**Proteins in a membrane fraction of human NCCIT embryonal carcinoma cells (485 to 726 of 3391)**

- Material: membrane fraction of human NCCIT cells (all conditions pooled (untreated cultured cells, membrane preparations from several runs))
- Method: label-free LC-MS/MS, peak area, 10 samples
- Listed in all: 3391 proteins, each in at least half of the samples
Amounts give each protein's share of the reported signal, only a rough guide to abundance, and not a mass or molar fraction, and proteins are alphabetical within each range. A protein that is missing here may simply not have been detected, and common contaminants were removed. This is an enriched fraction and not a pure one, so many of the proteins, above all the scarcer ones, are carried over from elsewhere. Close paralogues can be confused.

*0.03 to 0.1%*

| gene | description | annotated in |
| --- | --- | --- |
| ACADVL | Very long-chain specific acyl-CoA dehydrogenase, mitochondrial | mitochondrion |
| ACAT1 | Acetyl-CoA acetyltransferase, mitochondrial | mitochondrion |
| ALDH3A2 | Aldehyde dehydrogenase family 3 member A2 | microsome membrane and endoplasmic reticulum |
| API5 | Apoptosis inhibitor 5 | nucleus and cytoplasm |
| CCT5 | T-complex protein 1 subunit epsilon | cytoplasm and cytoskeleton |
| CCT7 | T-complex protein 1 subunit eta | cytoplasm |
| CCT8 | T-complex protein 1 subunit theta | cytoplasm and cytoskeleton |
| CSE1L | Exportin-2 | cytoplasm and nucleus |
| CTNNA1 | Catenin alpha-1 | cytoplasm and cytoskeleton |
| CTNNB1 | Catenin beta-1 | cytoplasm and nucleus |
| DDX1 | ATP-dependent RNA helicase DDX1 | nucleus and cytoplasm |
| DLD | Dihydrolipoyl dehydrogenase, mitochondrial | mitochondrion and nucleus |
| DLST | Dihydrolipoyllysine-residue succinyltransferase component of 2-oxoglutarate dehydrogenase complex, mitochondrial | mitochondrion and nucleus |
| ECI2 | Enoyl-CoA delta isomerase 2 | mitochondrion and peroxisome |
| ETF1 | Eukaryotic peptide chain release factor subunit 1 | cytoplasm |
| FAF2 | FAS-associated factor 2 | cytoplasm and lipid droplet |
| FH | Fumarate hydratase, mitochondrial | mitochondrion and cytoplasm |
| FKBP2 | Peptidyl-prolyl cis-trans isomerase FKBP2 | endoplasmic reticulum |
| FKBP3 | Peptidyl-prolyl cis-trans isomerase FKBP3 | nucleus |
| FLOT2 | Flotillin-2 | cell membrane and membrane |
| FXR2 | RNA-binding protein FXR2 | cytoplasm and cytoplasmic ribonucleoprotein granule |
| GDI2 | Rab GDP dissociation inhibitor beta | cytoplasm and membrane |
| GLS | Glutaminase kidney isoform, mitochondrial | mitochondrion and cytoplasm |
| GNG5 | Guanine nucleotide-binding protein G(I)/G(S)/G(O) subunit gamma-5 | cell membrane |
| GPC4 | Glypican-4 | cell membrane and secreted |
| HK1 | Hexokinase-1 | mitochondrion and cytoplasm |
| HNRNPAB | Heterogeneous nuclear ribonucleoprotein A/B | nucleus and cytoplasm |
| HNRNPDL | Heterogeneous nuclear ribonucleoprotein D-like | nucleus and cytoplasm |
| HNRNPH2 | Heterogeneous nuclear ribonucleoprotein H2 | nucleus and nucleoplasm |
| IDH1 | Isocitrate dehydrogenase [NADP] cytoplasmic | cytoplasm and cytosol |
| IGF2R | Cation-independent mannose-6-phosphate receptor | Golgi and endosome membrane |
| IQGAP1 | Ras GTPase-activating-like protein IQGAP1 | cell membrane and nucleus |
| KHDRBS3 | KH domain-containing, RNA-binding, signal transduction-associated protein 3 | nucleus |
| KRAS | GTPase KRas | cell membrane and endomembrane system |
| LDHA | L-lactate dehydrogenase A chain | cytoplasm |
| LRRC47 | Leucine-rich repeat-containing protein 47 |  |
| MAPRE1 | Microtubule-associated protein RP/EB family member 1 | cytoplasm and cytoskeleton |
| MARCKS | Myristoylated alanine-rich C-kinase substrate | cell membrane and cytoplasm |
| MGST1 | Microsomal glutathione S-transferase 1 | endoplasmic reticulum and mitochondrion |
| MLEC | Malectin | endoplasmic reticulum |
| MYL9 | Myosin regulatory light polypeptide 9 | cytoplasm and cytoskeleton |
| NDUFA5 | NADH dehydrogenase [ubiquinone] 1 alpha subcomplex subunit 5 | mitochondrion |
| NDUFS2 | NADH dehydrogenase [ubiquinone] iron-sulfur protein 2, mitochondrial | mitochondrion |
| NME1 | Nucleoside diphosphate kinase A | cytoplasm and nucleus |
| NOMO1 | BOS complex subunit NOMO1 | endoplasmic reticulum |
| NOMO2 | BOS complex subunit NOMO2 | endoplasmic reticulum |
| NOP56 | Nucleolar protein 56 | nucleus and nucleolus |
| NUDC | Nuclear migration protein nudC | cytoplasm and cytoskeleton |
| PABPC4 | Polyadenylate-binding protein 4 | cytoplasm |
| PPP2R1A | Serine/threonine-protein phosphatase 2A 65 kDa regulatory subunit A alpha isoform | cytoplasm and nucleus |
| PTBP2 | Polypyrimidine tract-binding protein 2 | nucleus |
| PTRH2 | Peptidyl-tRNA hydrolase 2, mitochondrial | mitochondrion |
| PYCR1 | Pyrroline-5-carboxylate reductase 1, mitochondrial | mitochondrion |
| RALB | Ras-related protein Ral-B | cell membrane and midbody |
| REEP5 | Receptor expression-enhancing protein 5 | endoplasmic reticulum and sarcoplasmic reticulum membrane |
| SAMM50 | Sorting and assembly machinery component 50 homolog | mitochondrion and cytoplasm |
| SEC63 | Translocation protein SEC63 homolog | endoplasmic reticulum |
| SF3B1 | Splicing factor 3B subunit 1 | nucleus |
| SLC25A1 | Tricarboxylate transport protein, mitochondrial | mitochondrion |
| SMARCC1 | SWI/SNF complex subunit SMARCC1 | nucleus and cytoplasm |
| SND1 | Staphylococcal nuclease domain-containing protein 1 | cytoplasm and nucleus |
| SOAT1 | Sterol O-acyltransferase 1 | endoplasmic reticulum |
| SRSF3 | Serine/arginine-rich splicing factor 3 | nucleus and cytoplasm |
| SUPT16H | FACT complex subunit SPT16 | nucleus and chromosome |
| TIMM13 | Mitochondrial import inner membrane translocase subunit Tim13 | mitochondrion |
| TIMM50 | Mitochondrial import inner membrane translocase subunit TIM50 | mitochondrion and nucleus |
| TOMM22 | Mitochondrial import receptor subunit TOM22 homolog | mitochondrion |
| TOP2A | DNA topoisomerase 2-alpha | cytoplasm and nucleus |
| UGGT1 | UDP-glucose:glycoprotein glucosyltransferase 1 | endoplasmic reticulum |
| UQCRB | Cytochrome b-c1 complex subunit 7 | mitochondrion |

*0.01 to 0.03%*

| gene | description | annotated in |
| --- | --- | --- |
| AAAS | Aladin | nucleus and nuclear pore complex |
| ACADM | Medium-chain specific acyl-CoA dehydrogenase, mitochondrial | mitochondrion |
| ACTN3 | Alpha-actinin-3 |  |
| ACTR3 | Actin-related protein 3 | cytoplasm and cytoskeleton |
| ADAR | Double-stranded RNA-specific adenosine deaminase | cytoplasm and nucleus |
| AFG3L2 | Mitochondrial inner membrane m-AAA protease component AFG3L2 | mitochondrion |
| AGK | Acylglycerol kinase, mitochondrial | mitochondrion |
| AGL | Glycogen debranching enzyme | cytoplasm |
| ALDH18A1 | Delta-1-pyrroline-5-carboxylate synthase | mitochondrion |
| ALDOC | Fructose-bisphosphate aldolase C |  |
| ALPL | Alkaline phosphatase, tissue-nonspecific isozyme | cell membrane and extracellular vesicle membrane |
| ALYREF | THO complex subunit 4 | nucleus and cytoplasm |
| AP1B1 | AP-1 complex subunit beta-1 | Golgi and cytoplasmic vesicle |
| AP2A1 | AP-2 complex subunit alpha-1 | cell membrane and membrane |
| AP2B1 | AP-2 complex subunit beta | cell membrane and membrane |
| AP2M1 | AP-2 complex subunit mu | cell membrane and membrane |
| APMAP | Adipocyte plasma membrane-associated protein | membrane |
| ARL8B | ADP-ribosylation factor-like protein 8B | late endosome membrane and lysosome |
| ARPC3 | Actin-related protein 2/3 complex subunit 3 | cytoplasm and cytoskeleton |
| ATP5IF1 | ATPase inhibitor, mitochondrial | mitochondrion |
| ATP5MJ | ATP synthase F(0) complex subunit j, mitochondrial | mitochondrion |
| ATP5MK | ATP synthase F(0) complex subunit k, mitochondrial | mitochondrion |
| ATP6V1A | V-type proton ATPase catalytic subunit A | cytoplasm and cytosol |
| CACYBP | Calcyclin-binding protein | nucleus and cytoplasm |
| CAP2 | Adenylyl cyclase-associated protein 2 | cell membrane |
| CAPZA1 | F-actin-capping protein subunit alpha-1 | cytoplasm and cytoskeleton |
| CD81 | CD81 antigen | cell membrane and basolateral cell membrane |
| CKAP5 | Cytoskeleton-associated protein 5 | cytoplasm and cytoskeleton |
| CKMT1A | Creatine kinase U-type, mitochondrial | mitochondrion |
| CORO1C | Coronin-1C | cell membrane and cell projection |
| CTNND1 | Catenin delta-1 | cell junction and adherens junction |
| CTSC | Dipeptidyl peptidase 1 | lysosome |
| CYB5B | Cytochrome b5 type B | mitochondrion |
| DNAJB11 | DnaJ homolog subfamily B member 11 | endoplasmic reticulum |
| DNAJC19 | Mitochondrial import inner membrane translocase subunit TIM14 | mitochondrion |
| DNM2 | Dynamin-2 | cytoplasm and cytoskeleton |
| DNM3 | Dynamin-3 | cytoplasm and cytoskeleton |
| DPPA4 | Developmental pluripotency-associated protein 4 | nucleus |
| DPYSL3 | Dihydropyrimidinase-related protein 3 | cytoplasm and cell projection |
| DYNLL1 | Dynein light chain 1, cytoplasmic | cytoplasm and cytoskeleton |
| DYNLL2 | Dynein light chain 2, cytoplasmic | cytoplasm and cytoskeleton |
| EBP | 3-beta-hydroxysteroid-Delta(8),Delta(7)-isomerase | endoplasmic reticulum and nucleus |
| EIF2S3 | Eukaryotic translation initiation factor 2 subunit 3 | cytoplasm and cytosol |
| EIF3A | Eukaryotic translation initiation factor 3 subunit A | cytoplasm |
| EIF4G3 | Eukaryotic translation initiation factor 4 gamma 3 |  |
| EIF5B | Eukaryotic translation initiation factor 5B | cytoplasm |
| ELAVL1 | ELAV-like protein 1 | cytoplasm and nucleus |
| EMC1 | ER membrane protein complex subunit 1 | endoplasmic reticulum |
| EMD | Emerin | nucleus |
| EPRS1 | Bifunctional glutamate/proline--tRNA ligase | cytoplasm and cytosol |
| ERLIN1 | Erlin-1 | endoplasmic reticulum |
| ERLIN2 | Erlin-2 | endoplasmic reticulum |
| ESYT1 | Extended synaptotagmin-1 | endoplasmic reticulum and cell membrane |
| FARSB | Phenylalanine--tRNA ligase beta subunit | cytoplasm |
| FAU | Ubiquitin-like FUBI-ribosomal protein eS30 fusion protein | cytoplasm and nucleus |
| FEN1 | Flap endonuclease 1 | nucleus and nucleolus |
| FKBP8 | Peptidyl-prolyl cis-trans isomerase FKBP8 | mitochondrion |
| FMR1 | Fragile X messenger ribonucleoprotein 1 | cytoplasm and cytoplasmic ribonucleoprotein granule |
| FUS | RNA-binding protein FUS | nucleus |
| G3BP2 | Ras GTPase-activating protein-binding protein 2 | cytoplasm and stress granule |
| GALNT2 | Polypeptide N-acetylgalactosaminyltransferase 2 | Golgi and secreted |
| GATD3B | Glutamine amidotransferase-like class 1 domain-containing protein 3B, mitochondrial |  |
| GCSH | Glycine cleavage system H protein, mitochondrial | mitochondrion |
| GDI1 | Rab GDP dissociation inhibitor alpha | cytoplasm and Golgi |
| GJA1 | Gap junction alpha-1 protein | cell membrane and cell junction |
| GLG1 | Golgi apparatus protein 1 | Golgi and cytoplasm |
| GPD2 | Glycerol-3-phosphate dehydrogenase, mitochondrial | mitochondrion |
| HADH | Hydroxyacyl-coenzyme A dehydrogenase, mitochondrial | mitochondrion |
| HIGD2A | HIG1 domain family member 2A, mitochondrial | mitochondrion |
| HMGN2 | Non-histone chromosomal protein HMG-17 | nucleus and cytoplasm |
| HNRNPUL2 | Heterogeneous nuclear ribonucleoprotein U-like protein 2 | nucleus |
| HRAS | GTPase HRas | cell membrane and Golgi |
| IDH2 | Isocitrate dehydrogenase [NADP], mitochondrial | mitochondrion |
| IPO5 | Importin-5 | cytoplasm and nucleus |
| IQGAP2 | Ras GTPase-activating-like protein IQGAP2 |  |
| ITGB1 | Integrin beta-1 | cell membrane and cell projection |
| JUP | Junction plakoglobin | cell junction and adherens junction |
| KIF2C | Kinesin-like protein KIF2C | cytoplasm and cytoskeleton |
| LAMTOR1 | Ragulator complex protein LAMTOR1 | lysosome and late endosome membrane |
| LAMTOR3 | Ragulator complex protein LAMTOR3 | late endosome membrane |
| LIN28A | Protein lin-28 homolog A | cytoplasm and rough endoplasmic reticulum |
| LPCAT1 | Lysophosphatidylcholine acyltransferase 1 | endoplasmic reticulum and Golgi |
| M6PR | Cation-dependent mannose-6-phosphate receptor | lysosome |
| MANF | Mesencephalic astrocyte-derived neurotrophic factor | secreted and endoplasmic reticulum |
| MAP1B | Microtubule-associated protein 1B | cytoplasm and cytoskeleton |
| MARS1 | Methionine--tRNA ligase, cytoplasmic | cytoplasm and cytosol |
| ME2 | NAD-dependent malic enzyme, mitochondrial | mitochondrion |
| MIF | Macrophage migration inhibitory factor | secreted and cytoplasm |
| MTHFD1 | C-1-tetrahydrofolate synthase, cytoplasmic | cytoplasm |
| MTX2 | Metaxin-2 | mitochondrion |
| MYBBP1A | Myb-binding protein 1A | cytoplasm and nucleus |
| MYO1B | Unconventional myosin-Ib |  |
| NCLN | BOS complex subunit NCLN | endoplasmic reticulum |
| NCSTN | Nicastrin | membrane and cytoplasmic vesicle membrane |
| NDUFA8 | NADH dehydrogenase [ubiquinone] 1 alpha subcomplex subunit 8 | mitochondrion |
| NDUFA9 | NADH dehydrogenase [ubiquinone] 1 alpha subcomplex subunit 9, mitochondrial | mitochondrion |
| NDUFB11 | NADH dehydrogenase [ubiquinone] 1 beta subcomplex subunit 11, mitochondrial | mitochondrion |
| NDUFB9 | NADH dehydrogenase [ubiquinone] 1 beta subcomplex subunit 9 | mitochondrion |
| NDUFS8 | NADH dehydrogenase [ubiquinone] iron-sulfur protein 8, mitochondrial | mitochondrion |
| NDUFV1 | NADH dehydrogenase [ubiquinone] flavoprotein 1, mitochondrial | mitochondrion |
| NOP2 | 28S rRNA (cytosine(4447)-C(5))-methyltransferase | nucleus and nucleolus |
| NOP58 | Nucleolar protein 58 | nucleus and nucleolus |
| NRAS | GTPase NRas | cell membrane and Golgi |
| NSF | Vesicle-fusing ATPase | cytoplasm |
| NUP93 | Nuclear pore complex protein Nup93 | nucleus and nuclear pore complex |
| OAT | Ornithine aminotransferase, mitochondrial | mitochondrion |
| OCIAD1 | OCIA domain-containing protein 1 | endosome |
| OSTC | Oligosaccharyltransferase complex subunit OSTC | endoplasmic reticulum and membrane |
| PARK7 | Parkinson disease protein 7 | cell membrane and cytoplasm |
| PMPCB | Mitochondrial-processing peptidase subunit beta | mitochondrion |
| PNPT1 | Polyribonucleotide nucleotidyltransferase 1, mitochondrial | cytoplasm and mitochondrion |
| PODXL | Podocalyxin | apical cell membrane and cell projection |
| PPIF | Peptidyl-prolyl cis-trans isomerase F, mitochondrial | mitochondrion |
| PRPF8 | Pre-mRNA-processing-splicing factor 8 | nucleus |
| PSIP1 | PC4 and SFRS1-interacting protein | nucleus |
| PTBP3 | Polypyrimidine tract-binding protein 3 |  |
| PTGES3 | Prostaglandin E synthase 3 | cytoplasm |
| PYCR2 | Pyrroline-5-carboxylate reductase 2 | cytoplasm and mitochondrion |
| RAB2A | Ras-related protein Rab-2A | endoplasmic reticulum and melanosome |
| RAB5B | Ras-related protein Rab-5B | cell membrane and early endosome membrane |
| RAP2C | Ras-related protein Rap-2c | cytoplasm and recycling endosome membrane |
| RCN1 | Reticulocalbin-1 | endoplasmic reticulum |
| RRBP1 | Ribosome-binding protein 1 | endoplasmic reticulum |
| RSL1D1 | Ribosomal L1 domain-containing protein 1 | nucleus and nucleolus |
| S100A10 | Protein S100-A10 |  |
| SARS1 | Serine--tRNA ligase, cytoplasmic | cytoplasm and nucleus |
| SCAMP3 | Secretory carrier-associated membrane protein 3 | membrane |
| SCO1 | Protein SCO1 homolog, mitochondrial | mitochondrion |
| SEC61A1 | Protein transport protein Sec61 subunit alpha isoform 1 | endoplasmic reticulum |
| SEPTIN11 | Septin-11 | cytoplasm and cytoskeleton |
| SEPTIN6 | Septin-6 | cytoplasm and cytoskeleton |
| SEPTIN8 | Septin-8 | cytoplasm and cytoskeleton |
| SF3A1 | Splicing factor 3A subunit 1 | nucleus |
| SF3A3 | Splicing factor 3A subunit 3 | nucleus |
| SLC25A12 | Electrogenic aspartate/glutamate antiporter SLC25A12, mitochondrial | mitochondrion |
| SLC2A1 | Solute carrier family 2, facilitated glucose transporter member 1 | cell membrane and melanosome |
| SMARCA1 | SWI/SNF-related matrix-associated actin-dependent regulator of chromatin subfamily A member 1 | nucleus and chromosome |
| SMARCA5 | SWI/SNF-related matrix-associated actin-dependent regulator of chromatin subfamily A member 5 | nucleus and chromosome |
| SNRNP200 | U5 small nuclear ribonucleoprotein 200 kDa helicase | nucleus |
| SNRPB | Small nuclear ribonucleoprotein-associated proteins B and B' | cytoplasm and cytosol |
| SNRPD3 | Small nuclear ribonucleoprotein Sm D3 | cytoplasm and cytosol |
| SNX2 | Sorting nexin-2 | early endosome membrane and cell projection |
| SPTBN2 | Spectrin beta chain, non-erythrocytic 2 | cytoplasm and cytoskeleton |
| SRPRB | Signal recognition particle receptor subunit beta | endoplasmic reticulum |
| SSR3 | Translocon-associated protein subunit gamma | endoplasmic reticulum |
| STRBP | Spermatid perinuclear RNA-binding protein | cytoplasm |
| SUMO2 | Small ubiquitin-related modifier 2 | nucleus and pml body |
| SUMO3 | Small ubiquitin-related modifier 3 | cytoplasm and nucleus |
| TARDBP | TAR DNA-binding protein 43 | nucleus and cytoplasm |
| TFAM | Transcription factor A, mitochondrial | mitochondrion |
| TIMM44 | Mitochondrial import inner membrane translocase subunit TIM44 | mitochondrion |
| TKT | Transketolase |  |
| TM9SF2 | Transmembrane 9 superfamily member 2 | endosome membrane and Golgi |
| TM9SF3 | Transmembrane 9 superfamily member 3 | membrane |
| TMX2 | Thioredoxin-related transmembrane protein 2 | endoplasmic reticulum and mitochondrion |
| TOMM20 | Mitochondrial import receptor subunit TOM20 homolog | mitochondrion |
| TOMM70 | Mitochondrial import receptor subunit TOM70 | mitochondrion |
| TOP2B | DNA topoisomerase 2-beta | nucleus and nucleolus |
| TPI1 | Triosephosphate isomerase | cytoplasm |
| TPM1 | Tropomyosin alpha-1 chain | cytoplasm and cytoskeleton |
| TPM3 | Tropomyosin alpha-3 chain | cytoplasm and cytoskeleton |
| TPM4 | Tropomyosin alpha-4 chain | cytoplasm and cytoskeleton |
| U2AF2 | Splicing factor U2AF 65 kDa subunit | nucleus |
| UBA1 | Ubiquitin-like modifier-activating enzyme 1 | cytoplasm and mitochondrion |
| UBE2N | Ubiquitin-conjugating enzyme E2 N | nucleus and cytoplasm |
| UTF1 | Undifferentiated embryonic cell transcription factor 1 | nucleus |
| VRK1 | Serine/threonine-protein kinase VRK1 | nucleus and cytoplasm |
| XPNPEP3 | Xaa-Pro aminopeptidase 3 | mitochondrion and cytoplasm |
| XPO1 | Exportin-1 | cytoplasm and nucleus |
| YARS1 | Tyrosine--tRNA ligase, cytoplasmic | cytoplasm and nucleus |
| YBX1 | Y-box-binding protein 1 | cytoplasm and nucleus |
| ZMPSTE24 | CAAX prenyl protease 1 homolog | endoplasmic reticulum and nucleus |